Title: Htra2 HtrA serine peptidase 2, Cricetulus griseus

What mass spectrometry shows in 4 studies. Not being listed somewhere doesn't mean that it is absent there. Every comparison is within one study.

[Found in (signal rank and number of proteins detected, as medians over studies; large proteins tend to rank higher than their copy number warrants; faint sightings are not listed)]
CHO-K1GS cells: #950 of 4700 (1 study)
CHO-K1 cells: #1200 of 4400 (3 studies, 1200 to 1300)
V79 cells: #1300 of 2200 (1 study)